== Alox15 – Polyunsaturated fatty acid lipoxygenase ALOX15 in Mus musculus [P39654] ==

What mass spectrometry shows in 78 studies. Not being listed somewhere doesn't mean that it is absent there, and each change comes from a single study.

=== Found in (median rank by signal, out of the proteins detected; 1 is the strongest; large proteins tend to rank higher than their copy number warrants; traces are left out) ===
peritoneal macrophages — no. 8 of 6800 (1 study)
peritoneal exudate cells — no. 9 of 4700 (1 study)
blood myeloid cells — no. 130 of 6000 (1 study)
lineage-negative bone marrow cells — no. 120 of 4000 (1 study)
peritoneal mast cells — no. 150 of 4700 (1 study)
hepatocellular carcinoma tumor — no. 130 of 1100 (1 study)
blood basophils — no. 300 of 3700 (1 study)
oral lavage — no. 110 of 200 (1 study)
saliva — no. 480 of 2700 (1 study)
bone marrow — no. 870 of 4400 (4 studies, 570 to 3600)
cortical thymic epithelial cells — no. 710 of 2900 (1 study)
bone marrow neutrophils — no. 840 of 3400 (1 study)
lens fiber cells — no. 700 of 2300 (1 study)
trachea — no. 530 of 1300 (1 study)
calvaria — no. 1000 of 4600 (1 study)
bronchoalveolar lavage fluid — no. 660 of 1900 (2 studies)
preosteoclasts — no. 1400 of 5600 (1 study)
forearm bone — no. 1600 of 6400 (1 study)
pelvis — no. 1700 of 6100 (1 study)
synovial fluid cells — no. 1300 of 3100 (1 study)
diaphragm — no. 1800 of 6100 (1 study)
lung neutrophils — no. 1400 of 4000 (2 studies, 200 to 2700)
femur — no. 1800 of 6200 (1 study)
intestine — no. 1600 of 4500 (3 studies, 1300 to 3600)
jejunum — no. 2200 of 7600 (2 studies, 1500 to 2900)
small intestine — no. 2200 of 6900 (1 study)
sperm — no. 1800 of 4600 (2 studies, 1700 to 2000)
subcutaneous white adipose tissue — no. 2500 of 6900 (2 studies, 1200 to 3800)
colon epithelial cells — no. 2800 of 7700 (1 study)
visceral adipose tissue — no. 3100 of 8700 (1 study)
thymus — no. 3000 of 7900 (2 studies, 2900 to 3100)
muscle — no. 2000 of 3500 (1 study)
lung — no. 2800 of 6300 (8 studies, middle half 2300 to 3200)
ileum — no. 2800 of 6100 (1 study)
colon — no. 2200 of 3900 (7 studies, 570 to 5100)
immortalized macrophages — no. 2600 of 4900 (1 study)
gastruloids — no. 2800 of 5500 (1 study)
spleen — no. 3200 of 6600 (11 studies, middle half 2600 to 4200)
gonadal adipose tissue — no. 3200 of 6400 (1 study)
ovary — no. 3300 of 5900 (1 study)
subcutaneous adipose tissue — no. 3400 of 6200 (2 studies, 2300 to 4500)
stomach — no. 3900 of 7700 (1 study)
spinal cord macrophages — no. 4100 of 8400 (1 study)
colon (Mus musculus with Citrobacter rodentium) — no. 3200 of 4700 (1 study)
pancreas — no. 4500 of 7900 (1 study)
gonadal white adipocytes — no. 4500 of 7600 (1 study)
proximal colon — no. 4000 of 5900 (1 study)
microglia — no. 4400 of 6600 (2 studies, 3900 to 4800)
distal colon — no. 4200 of 6000 (1 study)
kidney — no. 6000 of 9200 (2 studies, 5200 to 6700)

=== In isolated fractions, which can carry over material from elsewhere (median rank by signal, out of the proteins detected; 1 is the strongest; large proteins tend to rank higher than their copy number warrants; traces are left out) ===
blood serum, glycoprotein enrichment — no. 180 of 600 (1 study)

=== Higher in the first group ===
treated vs untreated [distal colon of mice]: 4.2x (n=8)
serum/LIF steady state vs 2iL ground state [mouse E14Tg2a embryonic stem cells]: quantified only in SL steady state (n=3)
72 h vs 0 h [mouse embryonic stem cell-derived gastruloids]: 1.5x (n=3)
96 h vs 0 h [mouse embryonic stem cell-derived gastruloids]: 4.4x (n=3)
120 h vs 0 h [mouse embryonic stem cell-derived gastruloids]: quantified only in 120 h (n=3)
Schistosoma mansoni infection (7 weeks) vs uninfected [paraffin-embedded ileum of female C57BL/6 mice]: quantified only in week 7 infected (n=3)
7 weeks vs 5 weeks after Schistosoma mansoni infection [paraffin-embedded ileum of female C57BL/6 mice]: quantified only in week 7 infected (n=3)
CCl4 vs olive oil control [liver of male C57BL/6 mice]: 3x (n=3)
high-fat diet vs normal chow diet [liver of mice]: 4x (n=8)
Nedd4-2 conditional knockout vs control, both on vehicle food [lungs of adult mice with doxycycline-inducible Nedd4-2 deletion in lung epithelial cells and littermate controls]: 8.8x (n=8)
bleomycin (21 days) vs PBS, in wild type [lung of adult C57BL/6J mice]: 1.6x (n=3)
treated vs untreated [proximal colon of mice]: 8x (n=8)
spared nerve injury vs sham surgery, 14 days after [sciatic nerve of 4-week-old male mice]: 2.7x (n=6)
4 weeks vs 1 week of age [spleen of C57BL/6J mice]: 3.4x (n=10)
corneal abrasion (18 h) vs basal, in Pax6+/+ mice [tears of adult female mice]: 2.6x (n=5)

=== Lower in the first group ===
GATA-2 -77 enhancer mutant vs wild type [FACS-sorted blood progenitor cells from mice]: 17x (n=3)
48 h vs 0 h [mouse embryonic stem cell-derived gastruloids]: 3.1x (n=3)
high-fat diet-induced obesity vs chow-fed control [inguinal white adipose tissue of adult male C57BL/6J mice]: 1.6x (n=5)
wild-type Citrobacter rodentium infection vs uninfected [intestinal epithelial cells isolated from the colon of mice]: 1.5x (n=2)
NPLC0393 vs no NPLC0393, both with CCl4 [liver of male C57BL/6 mice]: 1.6x (n=3)
pirfenidone vs vehicle in Nedd4-2 conditional knockout mice [lungs of adult mice with doxycycline-inducible Nedd4-2 deletion in lung epithelial cells and littermate controls]: 3.6x (n=8)
imiquimod with vehicle gel vs vehicle gel only [back skin of adult mice]: 1.7x (n=6)
cold (5 °C) vs thermoneutral (30 °C), 3 weeks [subcutaneous white adipose tissue of male C57BL/6J mice]: 1.7x (n=5)

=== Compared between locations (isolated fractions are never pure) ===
cTECs vs mTECs [Mus musculus]: 3x lower (n=3)
GFP-positive vs reporter-negative cells [FACS-sorted cells from mouse embryonic stem cell-derived gastruloids]: 4.2x higher (n=3)
RFP-positive vs reporter-negative cells [FACS-sorted cells from mouse embryonic stem cell-derived gastruloids]: 1.5x higher (n=3)
sorted mast cells vs total peritoneal exudate cells [Mus musculus]: 4.3x lower (n=6)
thymus vs spleen [Mus musculus]: 1.6x lower (n=3)